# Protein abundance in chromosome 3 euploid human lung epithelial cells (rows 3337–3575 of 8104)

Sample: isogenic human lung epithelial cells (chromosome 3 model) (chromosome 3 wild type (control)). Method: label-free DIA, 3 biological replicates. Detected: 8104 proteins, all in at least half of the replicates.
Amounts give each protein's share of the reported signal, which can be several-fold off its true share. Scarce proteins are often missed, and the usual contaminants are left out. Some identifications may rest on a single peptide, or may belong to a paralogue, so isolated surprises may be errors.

3337. DCN1-like protein 5 (DCUN1D5)	43 ppm
3338. Large ribosomal subunit protein bL34m (MRPL34)	43 ppm
3339. Homocysteine-responsive endoplasmic reticulum-resident ubiquitin-like domain member 2 protein (HERPUD2)	43 ppm
3340. Endoplasmic reticulum metallopeptidase 1 (ERMP1)	43 ppm
3341. UDP-N-acetylglucosamine--dolichyl-phosphate N-acetylglucosaminephosphotransferase (DPAGT1)	43 ppm
3342. Cleavage and polyadenylation specificity factor subunit 4 (CPSF4)	43 ppm
3343. tRNA-splicing endonuclease subunit Sen34 (TSEN34)	43 ppm
3344. GATOR1 complex protein DEPDC5 (DEPDC5)	43 ppm
3345. GPI-anchor transamidase component PIGS (PIGS)	43 ppm
3346. Protein argonaute-1 (AGO1)	43 ppm
3347. Vacuolar protein sorting-associated protein 16 homolog (VPS16)	43 ppm
3348. 1-phosphatidylinositol 4,5-bisphosphate phosphodiesterase eta-1 (PLCH1)	43 ppm
3349. Diphosphoinositol polyphosphate phosphohydrolase 2 (NUDT4)	43 ppm
3350. Integrator complex assembly factor BRAT1 (BRAT1)	43 ppm
3351. Regulator of G-protein signaling 10 (RGS10)	43 ppm
3352. AT-rich interactive domain-containing protein 1A (ARID1A)	43 ppm
3353. Alpha-2-macroglobulin receptor-associated protein (LRPAP1)	43 ppm
3354. SKA complex subunit 1 (SKA1)	43 ppm
3355. Coiled-coil domain-containing protein 134 (CCDC134)	43 ppm
3356. Probable ATP-dependent RNA helicase DDX52 (DDX52)	43 ppm
3357. Biogenesis of lysosome-related organelles complex 1 subunit 3 (BLOC1S3)	43 ppm
3358. Pogo transposable element with ZNF domain (POGZ)	43 ppm
3359. ELKS/Rab6-interacting/CAST family member 1 (ERC1)	43 ppm
3360. Methylmalonate-semialdehyde/malonate-semialdehyde dehydrogenase [acylating], mitochondrial (ALDH6A1)	43 ppm
3361. Protein phosphatase 1A (PPM1A)	43 ppm
3362. PRKR-interacting protein 1 (PRKRIP1)	43 ppm
3363. Nibrin (NBN)	43 ppm
3364. Large ribosomal subunit protein bL27m (MRPL27)	43 ppm
3365. TGF-beta-activated kinase 1 and MAP3K7-binding protein 1 (TAB1)	43 ppm
3366. Mitochondrial ribonuclease P catalytic subunit (PRORP)	43 ppm
3367. Coronin-7 (CORO7)	42 ppm
3368. Mitochondrial fission process protein 1 (MTFP1)	42 ppm
3369. Tetraspanin-6 (TSPAN6)	42 ppm
3370. Sister chromatid cohesion protein PDS5 homolog A (PDS5A)	42 ppm
3371. DnaJ homolog subfamily C member 13 (DNAJC13)	42 ppm
3372. EKC/KEOPS complex subunit TPRKB (TPRKB)	42 ppm
3373. Protein FAM83B (FAM83B)	42 ppm
3374. Coiled-coil and C2 domain-containing protein 1A (CC2D1A)	42 ppm
3375. Branched-chain-amino-acid aminotransferase, cytosolic (BCAT1)	42 ppm
3376. Dynein light chain 2, cytoplasmic (DYNLL2)	42 ppm
3377. Endoplasmic reticulum junction formation protein lunapark (LNPK)	42 ppm
3378. Enoyl-CoA delta isomerase 2 (ECI2)	42 ppm
3379. E3 ubiquitin-protein ligase RBBP6 (RBBP6)	42 ppm
3380. Aldo-keto reductase family 1 member C2 (AKR1C2)	42 ppm
3381. 2-hydroxyacyl-CoA lyase 1 (HACL1)	42 ppm
3382. Dehydrogenase/reductase SDR family member 7 (DHRS7)	42 ppm
3383. Mitochondrial ornithine transporter 1 (SLC25A15)	42 ppm
3384. E3 ubiquitin-protein ligase UBR5 (UBR5)	42 ppm
3385. Double-stranded RNA-binding protein Staufen homolog 2 (STAU2)	42 ppm
3386. Evolutionarily conserved signaling intermediate in Toll pathway, mitochondrial (ECSIT)	42 ppm
3387. Serine/threonine-protein kinase MARK2 (MARK2)	42 ppm
3388. Tyrosine-protein phosphatase non-receptor type 12 (PTPN12)	42 ppm
3389. Protein VAC14 homolog (VAC14)	42 ppm
3390. Serine/threonine-protein kinase RIO1 (RIOK1)	42 ppm
3391. Protein-lysine N-trimethyltransferase SMYD5 (SMYD5)	42 ppm
3392. Gem-associated protein 2 (GEMIN2)	42 ppm
3393. Ribosome biogenesis protein NOP53 (NOP53)	42 ppm
3394. Large ribosomal subunit protein uL1m (MRPL1)	42 ppm
3395. Protein phosphatase Slingshot homolog 1 (SSH1)	42 ppm
3396. Ras-related protein R-Ras2 (RRAS2)	42 ppm
3397. Integrator complex subunit 5 (INTS5)	42 ppm
3398. Thymidylate synthase (TYMS)	42 ppm
3399. YLP motif-containing protein 1 (YLPM1)	42 ppm
3400. GPN-loop GTPase 3 (GPN3)	42 ppm
3401. FAD-dependent oxidoreductase domain-containing protein 1 (FOXRED1)	42 ppm
3402. Integrator complex subunit 13 (INTS13)	42 ppm
3403. DNA-directed RNA polymerase I subunit RPA2 (POLR1B)	42 ppm
3404. Ceramide synthase 2 (CERS2)	42 ppm
3405. rRNA methyltransferase 3, mitochondrial (MRM3)	42 ppm
3406. UPF0449 protein C19orf25 (C19orf25)	42 ppm
3407. 2-iminobutanoate/2-iminopropanoate deaminase (RIDA)	42 ppm
3408. Sickle tail protein homolog (KIAA1217)	42 ppm
3409. Kinesin-like protein KIF2C (KIF2C)	42 ppm
3410. RNA N(6)-adenosine-methyltransferase METTL16 (METTL16)	42 ppm
3411. TBC1 domain family member 9B (TBC1D9B)	42 ppm
3412. DNA mismatch repair protein Msh3 (MSH3)	42 ppm
3413. tRNA (guanosine(18)-2'-O)-methyltransferase TARBP1 (TARBP1)	41 ppm
3414. Multidrug resistance-associated protein 1 (ABCC1)	41 ppm
3415. Protein DDI1 homolog 2 (DDI2)	41 ppm
3416. Sulfiredoxin-1 (SRXN1)	41 ppm
3417. Nipped-B-like protein (NIPBL)	41 ppm
3418. Dual specificity protein phosphatase 3 (DUSP3)	41 ppm
3419. Probable ATP-dependent RNA helicase DDX10 (DDX10)	41 ppm
3420. Lysophosphatidylcholine acyltransferase 1 (LPCAT1)	41 ppm
3421. Ubiquilin-4 (UBQLN4)	41 ppm
3422. Reticulophagy regulator 3 (RETREG3)	41 ppm
3423. V-type proton ATPase subunit D (ATP6V1D)	41 ppm
3424. Zinc finger C3HC-type protein 1 (ZC3HC1)	41 ppm
3425. 5'-AMP-activated protein kinase subunit beta-1 (PRKAB1)	41 ppm
3426. Pre-rRNA-processing protein TSR2 homolog (TSR2)	41 ppm
3427. Very-long-chain (3R)-3-hydroxyacyl-CoA dehydratase 2 (HACD2)	41 ppm
3428. Trafficking protein particle complex subunit 5 (TRAPPC5)	41 ppm
3429. Deoxyhypusine synthase (DHPS)	41 ppm
3430. Ragulator complex protein LAMTOR2 (LAMTOR2)	41 ppm
3431. Rab-like protein 3 (RABL3)	41 ppm
3432. CCR4-NOT transcription complex subunit 10 (CNOT10)	41 ppm
3433. ATP-dependent DNA helicase Q5 (RECQL5)	41 ppm
3434. Neogenin (NEO1)	41 ppm
3435. A-kinase anchor protein 8-like (AKAP8L)	41 ppm
3436. Histone acetyltransferase p300 (EP300)	41 ppm
3437. Dual specificity protein kinase TTK (TTK)	41 ppm
3438. Chromodomain-helicase-DNA-binding protein 1-like (CHD1L)	41 ppm
3439. Golgin subfamily A member 7 (GOLGA7)	41 ppm
3440. Laminin subunit beta-1 (LAMB1)	41 ppm
3441. TATA-binding protein-associated factor 172 (BTAF1)	41 ppm
3442. Dynactin subunit 5 (DCTN5)	41 ppm
3443. Phosphatidylinositol-3-phosphate phosphatase MTMR1 (MTMR1)	41 ppm
3444. Methyl-CpG-binding domain protein 3 (MBD3)	41 ppm
3445. SWI/SNF-related matrix-associated actin-dependent regulator of chromatin subfamily B member 1 (SMARCB1)	41 ppm
3446. Actin-related protein 5 (ACTR5)	41 ppm
3447. Nucleus accumbens-associated protein 1 (NACC1)	41 ppm
3448. Striatin-interacting protein 1 (STRIP1)	41 ppm
3449. Prolyl 3-hydroxylase 2 (P3H2)	41 ppm
3450. DNA-directed RNA polymerases I and III subunit RPAC2 (POLR1D)	41 ppm
3451. Striatin-3 (STRN3)	41 ppm
3452. Protein kinase C iota type (PRKCI)	41 ppm
3453. Peroxisomal membrane protein 4 (PXMP4)	41 ppm
3454. Serine/threonine-protein phosphatase 2A 56 kDa regulatory subunit gamma isoform (PPP2R5C)	40 ppm
3455. Protein disulfide-isomerase TMX3 (TMX3)	40 ppm
3456. Trafficking protein particle complex subunit 8 (TRAPPC8)	40 ppm
3457. RNA-binding protein 5 (RBM5)	40 ppm
3458. Guanylate-binding protein 1 (GBP1)	40 ppm
3459. Solute carrier family 38 member 10 (SLC38A10)	40 ppm
3460. SURP and G-patch domain-containing protein 1 (SUGP1)	40 ppm
3461. Ribonuclease P protein subunit p38 (RPP38)	40 ppm
3462. Synaptosomal-associated protein 29 (SNAP29)	40 ppm
3463. DNA polymerase delta subunit 3 (POLD3)	40 ppm
3464. U3 small nucleolar ribonucleoprotein protein MPP10 (MPHOSPH10)	40 ppm
3465. Sperm-associated antigen 7 (SPAG7)	40 ppm
3466. Cyclin-dependent kinases regulatory subunit 1 (CKS1B)	40 ppm
3467. Translocation protein SEC62 (SEC62)	40 ppm
3468. WD repeat-containing protein WRAP73 (WRAP73)	40 ppm
3469. Importin-13 (IPO13)	40 ppm
3470. TM2 domain-containing protein 3 (TM2D3)	40 ppm
3471. Sodium bicarbonate cotransporter 3 (SLC4A7)	40 ppm
3472. Huntingtin-interacting protein K (HYPK)	40 ppm
3473. Adenylyl cyclase-associated protein 2 (CAP2)	40 ppm
3474. Arf-GAP with coiled-coil, ANK repeat and PH domain-containing protein 2 (ACAP2)	40 ppm
3475. Inhibitor of nuclear factor kappa-B kinase subunit alpha (CHUK)	40 ppm
3476. Serine/threonine-protein kinase A-Raf (ARAF)	40 ppm
3477. Abasic site processing protein HMCES (HMCES)	40 ppm
3478. ADP-ribosylation factor-like protein 6-interacting protein 6 (ARL6IP6)	40 ppm
3479. Alpha-taxilin (TXLNA)	40 ppm
3480. Large ribosomal subunit protein mL65 (MRPS30)	40 ppm
3481. Transcription initiation factor IIA subunit 1 (GTF2A1)	40 ppm
3482. THO complex subunit 5 (THOC5)	40 ppm
3483. Ubiquitin carboxyl-terminal hydrolase 19 (USP19)	40 ppm
3484. DNA polymerase epsilon subunit 3 (POLE3)	40 ppm
3485. Multiple myeloma tumor-associated protein 2 (MMTAG2)	40 ppm
3486. Anillin (ANLN)	40 ppm
3487. Gamma-adducin (ADD3)	40 ppm
3488. COMM domain-containing protein 5 (COMMD5)	40 ppm
3489. Microtubule-associated protein 1B (MAP1B)	40 ppm
3490. WAS/WASL-interacting protein family member 2 (WIPF2)	40 ppm
3491. E3 ubiquitin-protein ligase Hakai (CBLL1)	40 ppm
3492. Disks large-associated protein 5 (DLGAP5)	40 ppm
3493. Lysosomal Pro-X carboxypeptidase (PRCP)	40 ppm
3494. Negative elongation factor A (NELFA)	40 ppm
3495. DNA-directed RNA polymerases I, II, and III subunit RPABC5 (POLR2L)	40 ppm
3496. Ankyrin repeat domain-containing protein 13A (ANKRD13A)	40 ppm
3497. Protein misato homolog 1 (MSTO1)	40 ppm
3498. N-alpha-acetyltransferase 35, NatC auxiliary subunit (NAA35)	40 ppm
3499. Probable E3 ubiquitin-protein ligase IRF2BPL (IRF2BPL)	40 ppm
3500. Lipid scramblase CLPTM1L (CLPTM1L)	40 ppm
3501. Trimethylguanosine synthase (TGS1)	40 ppm
3502. Splicing factor Cactin (CACTIN)	40 ppm
3503. Glutathione S-transferase Mu 2 (GSTM2)	40 ppm
3504. Bcl2-associated agonist of cell death (BAD)	40 ppm
3505. Liprin-alpha-1 (PPFIA1)	40 ppm
3506. Myelin protein zero-like protein 1 (MPZL1)	40 ppm
3507. Pre-mRNA-processing factor 17 (CDC40)	40 ppm
3508. Vacuolar protein sorting-associated protein 33B (VPS33B)	39 ppm
3509. Palladin (PALLD)	39 ppm
3510. Phosphatidylinositol-3,5-bisphosphate 3-phosphatase MTMR2 (MTMR2)	39 ppm
3511. Diphosphoinositol polyphosphate phosphohydrolase 1 (NUDT3)	39 ppm
3512. Nucleolar protein 9 (NOP9)	39 ppm
3513. Splicing factor C9orf78 (C9orf78)	39 ppm
3514. Essential MCU regulator, mitochondrial (SMDT1)	39 ppm
3515. Aspartyl/asparaginyl beta-hydroxylase (ASPH)	39 ppm
3516. Ankyrin repeat domain-containing protein 27 (ANKRD27)	39 ppm
3517. Iron-sulfur clusters transporter ABCB7, mitochondrial (ABCB7)	39 ppm
3518. Lysosomal alpha-mannosidase (MAN2B1)	39 ppm
3519. Nuclear valosin-containing protein-like (NVL)	39 ppm
3520. Tyrosine-protein kinase SYK (SYK)	39 ppm
3521. Extended synaptotagmin-2 (ESYT2)	39 ppm
3522. Golgin subfamily A member 2 (GOLGA2)	39 ppm
3523. CCR4-NOT transcription complex subunit 3 (CNOT3)	39 ppm
3524. Leucine zipper transcription factor-like protein 1 (LZTFL1)	39 ppm
3525. Ethanolaminephosphotransferase 1 (SELENOI)	39 ppm
3526. GA-binding protein alpha chain (GABPA)	39 ppm
3527. Cartilage-associated protein (CRTAP)	39 ppm
3528. SH3 domain-binding protein 4 (SH3BP4)	39 ppm
3529. COP9 signalosome complex subunit 7a (COPS7A)	39 ppm
3530. Syntaxin-16 (STX16)	39 ppm
3531. Tuftelin-interacting protein 11 (TFIP11)	39 ppm
3532. Probable helicase senataxin (SETX)	39 ppm
3533. FERM, ARHGEF and pleckstrin domain-containing protein 2 (FARP2)	39 ppm
3534. Fragile X messenger ribonucleoprotein 1 (FMR1)	39 ppm
3535. Endonuclease domain-containing 1 protein (ENDOD1)	39 ppm
3536. Volume-regulated anion channel subunit LRRC8E (LRRC8E)	39 ppm
3537. Protein DOP1B (DOP1B)	39 ppm
3538. ESF1 homolog (ESF1)	39 ppm
3539. DNA polymerase alpha subunit B (POLA2)	39 ppm
3540. Palmitoyl-protein thioesterase ABHD10, mitochondrial (ABHD10)	39 ppm
3541. MYND-type zinc finger-containing chromatin reader ZMYND8 (ZMYND8)	39 ppm
3542. Golgi-resident adenosine 3',5'-bisphosphate 3'-phosphatase (BPNT2)	39 ppm
3543. 2-(3-amino-3-carboxypropyl)histidine synthase subunit 2 (DPH2)	39 ppm
3544. Antigen peptide transporter 2 (TAP2)	39 ppm
3545. 26S proteasome non-ATPase regulatory subunit 10 (PSMD10)	39 ppm
3546. Syntaxin-12 (STX12)	39 ppm
3547. Transcription elongation factor 1 homolog (ELOF1)	39 ppm
3548. Mucin-1 (MUC1)	39 ppm
3549. Chromodomain-helicase-DNA-binding protein 8 (CHD8)	39 ppm
3550. Very large A-kinase anchor protein (CRYBG3)	39 ppm
3551. GrpE protein homolog 2, mitochondrial (GRPEL2)	39 ppm
3552. FHF complex subunit HOOK-interacting protein 1B (FHIP1B)	39 ppm
3553. Ribonuclease P/MRP protein subunit POP5 (POP5)	39 ppm
3554. Glycine dehydrogenase (decarboxylating), mitochondrial (GLDC)	39 ppm
3555. Serum response factor-binding protein 1 (SRFBP1)	39 ppm
3556. Importin subunit alpha-6 (KPNA5)	39 ppm
3557. Mothers against decapentaplegic homolog 4 (SMAD4)	39 ppm
3558. Trophoblast glycoprotein (TPBG)	39 ppm
3559. Acyl-CoA (8-3)-desaturase (FADS1)	39 ppm
3560. Bcl-2 homologous antagonist/killer (BAK1)	38 ppm
3561. Integrator complex subunit 8 (INTS8)	38 ppm
3562. G2/mitotic-specific cyclin-B1 (CCNB1)	38 ppm
3563. RAD51-associated protein 1 (RAD51AP1)	38 ppm
3564. Protein kinase C delta type (PRKCD)	38 ppm
3565. NADH-ubiquinone oxidoreductase chain 4 (MT-ND4)	38 ppm
3566. Phosphatidylserine synthase 2 (PTDSS2)	38 ppm
3567. Uncharacterized protein C6orf132 (C6orf132)	38 ppm
3568. Deoxynucleotidyltransferase terminal-interacting protein 2 (DNTTIP2)	38 ppm
3569. Sec1 family domain-containing protein 2 (SCFD2)	38 ppm
3570. Protein HTATIP2 (HTATIP2)	38 ppm
3571. 2-hydroxyacyl-CoA lyase 2 (ILVBL)	38 ppm
3572. Probable ribonuclease ZC3H12C (ZC3H12C)	38 ppm
3573. RNA-binding protein 7 (RBM7)	38 ppm
3574. Kinesin-like protein KIF23 (KIF23)	38 ppm
3575. Peripheral plasma membrane protein CASK (CASK)	38 ppm